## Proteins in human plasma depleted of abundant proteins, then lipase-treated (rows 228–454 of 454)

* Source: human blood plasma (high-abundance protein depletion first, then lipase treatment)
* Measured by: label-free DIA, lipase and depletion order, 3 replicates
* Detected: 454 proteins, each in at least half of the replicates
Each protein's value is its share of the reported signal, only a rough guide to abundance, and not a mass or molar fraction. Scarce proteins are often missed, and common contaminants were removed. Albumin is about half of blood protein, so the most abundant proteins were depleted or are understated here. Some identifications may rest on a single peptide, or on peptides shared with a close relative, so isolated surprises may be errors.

| Rank | Gene | Description | Amount (ppm) | Detected in |
| --- | --- | --- | --- | --- |
| 228 | CTBS | Di-N-acetylchitobiase | 68 | 3/3 |
| 229 | CRISP3 | Cysteine-rich secretory protein 3 | 67 | 3/3 |
| 230 | RARRES2 | Retinoic acid receptor responder protein 2 | 66 | 3/3 |
| 231 | MRC1 | Macrophage mannose receptor 1 | 66 | 3/3 |
| 232 | IGHV2-70D | Immunoglobulin heavy variable 2-70D | 65 | 2/3 |
| 233 | CD163 | Scavenger receptor cysteine-rich type 1 protein M130 | 65 | 3/3 |
| 234 | IGHD | Immunoglobulin heavy constant delta | 64 | 2/3 |
| 235 | LAMP2 | Lysosome-associated membrane glycoprotein 2 | 64 | 3/3 |
| 236 | MCAM | Cell surface glycoprotein MUC18 | 63 | 3/3 |
| 237 | ADAMTS13 | A disintegrin and metalloproteinase with thrombospondin motifs 13 | 61 | 3/3 |
| 238 | IGLL5 | Immunoglobulin lambda-like polypeptide 5 | 60 | 3/3 |
| 239 | HSP90B1 | Endoplasmin | 59 | 3/3 |
| 240 | ADA2 | Adenosine deaminase 2 | 59 | 3/3 |
| 241 | IGKV3D-15 | Immunoglobulin kappa variable 3D-15 | 58 | 3/3 |
| 242 | ABI3BP | Target of Nesh-SH3 | 57 | 3/3 |
| 243 | HSPG2 | Basement membrane-specific heparan sulfate proteoglycan core protein | 56 | 3/3 |
| 244 | FCN2 | Ficolin-2 | 53 | 3/3 |
| 245 | IGHV4-30-2 | Immunoglobulin heavy variable 4-30-2 | 53 | 3/3 |
| 246 | GAPDH | Glyceraldehyde-3-phosphate dehydrogenase | 52 | 3/3 |
| 247 | PPT1 | Palmitoyl-protein thioesterase 1 | 51 | 3/3 |
| 248 | IGKV1D-33/IGKV1-33 | Immunoglobulin kappa variable 1D-33 | 51 | 3/3 |
| 249 | DSP | Desmoplakin | 51 | 3/3 |
| 250 | MMRN2 | Multimerin-2 | 51 | 3/3 |
| 251 | IGKV2-30 | Immunoglobulin kappa variable 2-30 | 50 | 3/3 |
| 252 | HBB | Hemoglobin subunit beta | 50 | 3/3 |
| 253 | FUCA2 | Plasma alpha-L-fucosidase | 49 | 3/3 |
| 254 | NRP1 | Neuropilin-1 | 49 | 3/3 |
| 255 | BLMH | Bleomycin hydrolase | 47 | 3/3 |
| 256 | IGKV1D-13/IGKV1-13 | Immunoglobulin kappa variable 1D-13 | 47 | 3/3 |
| 257 | CTRL | Chymotrypsin-like protease CTRL-1 | 46 | 3/3 |
| 258 | IGHV3-64D | Immunoglobulin heavy variable 3-64D | 46 | 3/3 |
| 259 | NCAM1 | Neural cell adhesion molecule 1 | 46 | 3/3 |
| 260 | FBLN5 | Fibulin-5 | 46 | 3/3 |
| 261 | LYVE1 | Lymphatic vessel endothelial hyaluronic acid receptor 1 | 46 | 3/3 |
| 262 | ENPP2 | Autotaxin | 46 | 3/3 |
| 263 | LCN2 | Neutrophil gelatinase-associated lipocalin | 45 | 3/3 |
| 264 | COL18A1 | Collagen alpha-1(XVIII) chain | 45 | 3/3 |
| 265 | JCHAIN | Immunoglobulin J chain | 45 | 3/3 |
| 266 | PRDX3 | Thioredoxin-dependent peroxide reductase, mitochondrial | 45 | 3/3 |
| 267 | LILRA3 | Leukocyte immunoglobulin-like receptor subfamily A member 3 | 44 | 3/3 |
| 268 | VNN1 | Pantetheinase | 44 | 3/3 |
| 269 | S100A9 | Protein S100-A9 | 43 | 3/3 |
| 270 | FUCA1 | Tissue alpha-L-fucosidase | 43 | 3/3 |
| 271 | BST1 | ADP-ribosyl cyclase/cyclic ADP-ribose hydrolase 2 | 43 | 3/3 |
| 272 | PRG2 | Bone marrow proteoglycan | 42 | 3/3 |
| 273 | FBN1 | Fibrillin-1 | 42 | 2/3 |
| 274 | COLEC10 | Collectin-10 | 42 | 3/3 |
| 275 | IGLV8-61 | Immunoglobulin lambda variable 8-61 | 42 | 3/3 |
| 276 | TALDO1 | Transaldolase | 42 | 3/3 |
| 277 | IGLV7-46 | Immunoglobulin lambda variable 7-46 | 41 | 2/3 |
| 278 | POSTN | Periostin | 41 | 3/3 |
| 279 | KCTD12 | BTB/POZ domain-containing protein KCTD12 | 41 | 3/3 |
| 280 | PTPRG | Receptor-type tyrosine-protein phosphatase gamma | 41 | 3/3 |
| 281 | ORM1 | Alpha-1-acid glycoprotein 1 | 41 | 3/3 |
| 282 | ACE | Angiotensin-converting enzyme | 41 | 3/3 |
| 283 | APMAP | Adipocyte plasma membrane-associated protein | 40 | 3/3 |
| 284 | SERPINA5 | Plasma serine protease inhibitor | 39 | 3/3 |
| 285 | COL6A1 | Collagen alpha-1(VI) chain | 39 | 3/3 |
| 286 | TIMP1 | Metalloproteinase inhibitor 1 | 39 | 3/3 |
| 287 | CSF1R | Macrophage colony-stimulating factor 1 receptor | 38 | 3/3 |
| 288 | MAN2A1 | Alpha-mannosidase 2 | 37 | 3/3 |
| 289 | LDHB | L-lactate dehydrogenase B chain | 37 | 3/3 |
| 290 | CAT | Catalase | 37 | 3/3 |
| 291 | ICOSLG | ICOS ligand | 36 | 3/3 |
| 292 | SLC3A2 | Amino acid transporter heavy chain SLC3A2 | 36 | 3/3 |
| 293 | MSN | Moesin | 36 | 3/3 |
| 294 | MEGF8 | Multiple epidermal growth factor-like domains protein 8 | 35 | 3/3 |
| 295 | APIP | Methylthioribulose-1-phosphate dehydratase | 34 | 3/3 |
| 296 | CNTN1 | Contactin-1 | 34 | 3/3 |
| 297 | VCAM1 | Vascular cell adhesion protein 1 | 34 | 3/3 |
| 298 | CACNA2D1 | Voltage-dependent calcium channel subunit alpha-2/delta-1 | 33 | 3/3 |
| 299 | IGF2 | Insulin-like growth factor 2 | 33 | 3/3 |
| 300 | JUP | Junction plakoglobin | 33 | 3/3 |
| 301 | OAF | Out at first protein homolog | 33 | 3/3 |
| 302 | GNPTG | N-acetylglucosamine-1-phosphotransferase subunit gamma | 32 | 3/3 |
| 303 | NAGLU | Alpha-N-acetylglucosaminidase | 32 | 3/3 |
| 304 | CTSD | Cathepsin D | 32 | 3/3 |
| 305 | THBS4 | Thrombospondin-4 | 31 | 3/3 |
| 306 | MGAM | Maltase-glucoamylase | 31 | 3/3 |
| 307 | HLA-A | HLA class I histocompatibility antigen, A alpha chain | 31 | 3/3 |
| 308 | INHBC | Inhibin beta C chain | 30 | 3/3 |
| 309 | OLFM1 | Noelin | 30 | 3/3 |
| 310 | ALDOA | Fructose-bisphosphate aldolase A | 29 | 3/3 |
| 311 | MMP2 | 72 kDa type IV collagenase | 29 | 3/3 |
| 312 | COL6A3 | Collagen alpha-3(VI) chain | 29 | 3/3 |
| 313 | PRDX2 | Peroxiredoxin-2 | 29 | 3/3 |
| 314 | IGKV1-6 | Immunoglobulin kappa variable 1-6 | 29 | 3/3 |
| 315 | ICAM1 | Intercellular adhesion molecule 1 | 29 | 3/3 |
| 316 | MAN2A2 | Alpha-mannosidase 2x | 28 | 2/3 |
| 317 | FAP | Prolyl endopeptidase FAP | 28 | 3/3 |
| 318 | TIMP2 | Metalloproteinase inhibitor 2 | 27 | 3/3 |
| 319 | A0AAG2TVE0 | Ig-like domain-containing protein | 27 | 2/3 |
| 320 | CALR | Calreticulin | 27 | 3/3 |
| 321 | IGKV1-27 | Immunoglobulin kappa variable 1-27 | 27 | 3/3 |
| 322 | AGA | N(4)-(beta-N-acetylglucosaminyl)-L-asparaginase | 26 | 3/3 |
| 323 | IGFBP7 | Insulin-like growth factor-binding protein 7 | 26 | 3/3 |
| 324 | IGLV2-8 | Immunoglobulin lambda variable 2-8 | 26 | 2/3 |
| 325 | ARF4 | ADP-ribosylation factor 4 | 26 | 2/3 |
| 326 | APOC4 | Apolipoprotein C-IV | 25 | 3/3 |
| 327 | CR2 | Complement receptor type 2 | 25 | 3/3 |
| 328 | PDIA3 | Protein disulfide-isomerase A3 | 24 | 3/3 |
| 329 | SEMA4B | Semaphorin-4B | 24 | 3/3 |
| 330 | SLC25A4 | ADP/ATP translocase 1 | 24 | 3/3 |
| 331 | MGAM2 | Probable maltase-glucoamylase 2 | 23 | 3/3 |
| 332 | PLA2G7 | Platelet-activating factor acetylhydrolase | 23 | 3/3 |
| 333 | RNASE1 | Ribonuclease pancreatic | 23 | 2/3 |
| 334 | LAMP1 | Lysosome-associated membrane glycoprotein 1 | 22 | 3/3 |
| 335 | AOC3 | Amine oxidase [copper-containing] 3 | 22 | 3/3 |
| 336 | PFN1 | Profilin-1 | 22 | 3/3 |
| 337 | IGF2R | Cation-independent mannose-6-phosphate receptor | 22 | 3/3 |
| 338 | CDH13 | Cadherin-13 | 22 | 3/3 |
| 339 | H6PD | GDH/6PGL endoplasmic bifunctional protein | 21 | 3/3 |
| 340 | MARCO | Macrophage receptor MARCO | 21 | 3/3 |
| 341 | GSTO1 | Glutathione S-transferase omega-1 | 20 | 3/3 |
| 342 | SPARCL1 | SPARC-like protein 1 | 20 | 3/3 |
| 343 | SERPINI2/SERPINB1/SERPINB8/… | Serpin I2 | 20 | 3/3 |
| 344 | EXTL2 | Exostosin-like 2 | 20 | 3/3 |
| 345 | ARG1 | Arginase-1 | 19 | 3/3 |
| 346 | IGHV1-69 | Immunoglobulin heavy variable 1-69 | 19 | 2/3 |
| 347 | PTPRF | Receptor-type tyrosine-protein phosphatase F | 19 | 3/3 |
| 348 | NEO1 | Neogenin | 18 | 3/3 |
| 349 | CDH1 | Cadherin-1 | 18 | 3/3 |
| 350 | ALCAM | CD166 antigen | 18 | 3/3 |
| 351 | PLXNB1 | Plexin-B1 | 18 | 3/3 |
| 352 | IL6ST | Interleukin-6 receptor subunit beta | 17 | 3/3 |
| 353 | ITGB1 | Integrin beta-1 | 17 | 2/3 |
| 354 | EIF4A1/EIF4A2 | Eukaryotic initiation factor 4A-I | 17 | 3/3 |
| 355 | CELA2A | Chymotrypsin-like elastase family member 2A | 17 | 2/3 |
| 356 | EGFR | Epidermal growth factor receptor | 16 | 3/3 |
| 357 | IGKV1-17 | Immunoglobulin kappa variable 1-17 | 16 | 2/3 |
| 358 | ADAMTSL4 | ADAMTS-like protein 4 | 16 | 3/3 |
| 359 | CD109 | CD109 antigen | 16 | 3/3 |
| 360 | FLT4 | Vascular endothelial growth factor receptor 3 | 16 | 2/3 |
| 361 | LTF | Lactotransferrin | 16 | 2/3 |
| 362 | ART3 | Ecto-ADP-ribosyltransferase 3 | 15 | 2/3 |
| 363 | SERPINB6 | Serpin B6 | 15 | 3/3 |
| 364 | ANGPTL3 | Angiopoietin-related protein 3 | 15 | 3/3 |
| 365 | CTSC | Dipeptidyl peptidase 1 | 15 | 3/3 |
| 366 | LRP1 | Prolow-density lipoprotein receptor-related protein 1 | 15 | 3/3 |
| 367 | HSPA8 | Heat shock cognate 71 kDa protein | 14 | 3/3 |
| 368 | PKM | Pyruvate kinase PKM | 14 | 3/3 |
| 369 | ATF6 | Cyclic AMP-dependent transcription factor ATF-6 alpha | 14 | 2/3 |
| 370 | FGL1 | Fibrinogen-like protein 1 | 14 | 2/3 |
| 371 | PTPRS | Receptor-type tyrosine-protein phosphatase S | 14 | 3/3 |
| 372 | PTPRJ | Receptor-type tyrosine-protein phosphatase eta | 14 | 3/3 |
| 373 | H4C1 | Histone H4 | 14 | 2/3 |
| 374 | ENG | Endoglin | 14 | 3/3 |
| 375 | ROBO4 | Roundabout homolog 4 | 14 | 3/3 |
| 376 | CKM | Creatine kinase M-type | 13 | 2/3 |
| 377 | B4GALT1 | Beta-1,4-galactosyltransferase 1 | 13 | 3/3 |
| 378 | COLEC11 | Collectin-11 | 13 | 3/3 |
| 379 | IGHV3-35 | Probable non-functional immunoglobulin heavy variable 3-35 | 13 | 3/3 |
| 380 | FTL | Ferritin light chain | 13 | 3/3 |
| 381 | DSG2 | Desmoglein-2 | 13 | 3/3 |
| 382 | FAH | Fumarylacetoacetase | 13 | 3/3 |
| 383 | TUBB4A/TUBB4B | Tubulin beta-4A chain | 12 | 3/3 |
| 384 | LDHA | L-lactate dehydrogenase A chain | 12 | 2/3 |
| 385 | IGHV3-72 | Immunoglobulin heavy variable 3-72 | 12 | 2/3 |
| 386 | ARL1 | ADP-ribosylation factor-like protein 1 | 12 | 3/3 |
| 387 | OMD | Osteomodulin | 12 | 2/3 |
| 388 | APOF | Apolipoprotein F | 12 | 2/3 |
| 389 | ITLN1 | Intelectin-1 | 12 | 3/3 |
| 390 | IGFBP5 | Insulin-like growth factor-binding protein 5 | 12 | 2/3 |
| 391 | GSS | Glutathione synthetase | 11 | 3/3 |
| 392 | MPO | Myeloperoxidase | 11 | 3/3 |
| 393 | DPEP2 | Dipeptidase 2 | 11 | 3/3 |
| 394 | ADAMTSL2 | ADAMTS-like protein 2 | 11 | 3/3 |
| 395 | RPL6 | Large ribosomal subunit protein eL6 | 11 | 3/3 |
| 396 | SERPINA11 | Serpin A11 | 11 | 3/3 |
| 397 | PCSK9 | Proprotein convertase subtilisin/kexin type 9 | 11 | 2/3 |
| 398 | VCL | Vinculin | 10 | 3/3 |
| 399 | RTN4RL2 | Reticulon-4 receptor-like 2 | 10 | 2/3 |
| 400 | ALDOB | Fructose-bisphosphate aldolase B | 10 | 2/3 |
| 401 | P4HB | Protein disulfide-isomerase | 9.9 | 3/3 |
| 402 | A0AAG2SXZ4 | Ig-like domain-containing protein | 9.8 | 2/3 |
| 403 | B3GNT2 | N-acetyllactosaminide beta-1,3-N-acetylglucosaminyltransferase 2 | 9.7 | 3/3 |
| 404 | IGKV1-16 | Immunoglobulin kappa variable 1-16 | 9.7 | 2/3 |
| 405 | SLC25A3 | Solute carrier family 25 member 3 | 9.6 | 3/3 |
| 406 | NID1 | Nidogen-1 | 9.6 | 3/3 |
| 407 | PTPRM | Receptor-type tyrosine-protein phosphatase mu | 9.5 | 2/3 |
| 408 | IGHV3OR16-12 | Immunoglobulin heavy variable 3/OR16-12 (non-functional) | 9.4 | 2/3 |
| 409 | OGN | Mimecan | 9.4 | 2/3 |
| 410 | MRC2 | C-type mannose receptor 2 | 9.4 | 3/3 |
| 411 | SPCS3 | Signal peptidase complex subunit 3 | 9.3 | 3/3 |
| 412 | RPS7 | Small ribosomal subunit protein eS7 | 9.1 | 3/3 |
| 413 | ISLR | Immunoglobulin superfamily containing leucine-rich repeat protein | 8.8 | 3/3 |
| 414 | CPQ | Carboxypeptidase Q | 8.7 | 3/3 |
| 415 | FAM20C | Extracellular serine/threonine protein kinase FAM20C | 8.6 | 2/3 |
| 416 | B3GNT8 | UDP-GlcNAc:betaGal beta-1,3-N-acetylglucosaminyltransferase 8 | 8.3 | 3/3 |
| 417 | PSAT1 | Phosphoserine aminotransferase | 7.8 | 3/3 |
| 418 | IGHV1-18 | Immunoglobulin heavy variable 1-18 | 7.5 | 2/3 |
| 419 | AXL | Tyrosine-protein kinase receptor UFO | 7.4 | 2/3 |
| 420 | CTSZ | Cathepsin Z | 7.3 | 3/3 |
| 421 | CNTN3 | Contactin-3 | 7 | 3/3 |
| 422 | MANBA | Beta-mannosidase | 6.9 | 3/3 |
| 423 | LAMB1 | Laminin subunit beta-1 | 6.8 | 3/3 |
| 424 | LAMA2 | Laminin subunit alpha-2 | 6.7 | 3/3 |
| 425 | QPCT | Glutaminyl-peptide cyclotransferase | 6.6 | 2/3 |
| 426 | TKT | Transketolase | 6.6 | 3/3 |
| 427 | HYAL1 | Hyaluronidase-1 | 6.3 | 2/3 |
| 428 | ENPEP | Glutamyl aminopeptidase | 6.3 | 2/3 |
| 429 | CAMP | Cathelicidin antimicrobial peptide | 6.2 | 2/3 |
| 430 | RAB15 | Ras-related protein Rab-15 | 6.2 | 2/3 |
| 431 | GSR | Glutathione reductase, mitochondrial | 6 | 2/3 |
| 432 | UBB/UBC/RPS27A/… | Polyubiquitin-B | 6 | 3/3 |
| 433 | LIPC | Hepatic triacylglycerol lipase | 5.9 | 2/3 |
| 434 | NOTCH3 | Neurogenic locus notch homolog protein 3 | 5.8 | 2/3 |
| 435 | GPNMB | Transmembrane glycoprotein NMB | 5 | 2/3 |
| 436 | IGHV1-2 | Immunoglobulin heavy variable 1-2 | 4.9 | 2/3 |
| 437 | KIT | Mast/stem cell growth factor receptor Kit | 4.8 | 2/3 |
| 438 | CTSH | Pro-cathepsin H | 4.8 | 2/3 |
| 439 | IGFBP2 | Insulin-like growth factor-binding protein 2 | 4.7 | 2/3 |
| 440 | IGLV1-40 | Immunoglobulin lambda variable 1-40 | 4.5 | 2/3 |
| 441 | LMAN2 | Vesicular integral-membrane protein VIP36 | 4.5 | 3/3 |
| 442 | CPAMD8 | C3 and PZP-like alpha-2-macroglobulin domain-containing protein 8 | 4.5 | 2/3 |
| 443 | EIF5A/EIF5AL1/EIF5A2 | Eukaryotic translation initiation factor 5A-1 | 4.5 | 2/3 |
| 444 | SELENBP1 | Methanethiol oxidase | 3.9 | 2/3 |
| 445 | SURF4 | Surfeit locus protein 4 | 3.8 | 2/3 |
| 446 | TFPI | Tissue factor pathway inhibitor | 3.7 | 2/3 |
| 447 | PSMA4 | Proteasome subunit alpha type-4 | 3.6 | 2/3 |
| 448 | ADGRG6 | Adhesion G-protein coupled receptor G6 | 3.4 | 3/3 |
| 449 | CRHBP | Corticotropin-releasing factor-binding protein | 3 | 2/3 |
| 450 | ANGPTL6 | Angiopoietin-related protein 6 | 3 | 2/3 |
| 451 | PKP1 | Plakophilin-1 | 2.5 | 2/3 |
| 452 | EXT2 | Exostosin-2 | 2.3 | 2/3 |
| 453 | NCAM2 | Neural cell adhesion molecule 2 | 1.3 | 2/3 |
| 454 | PLSCR1 | Phospholipid scramblase 1 | 1.1 | 3/3 |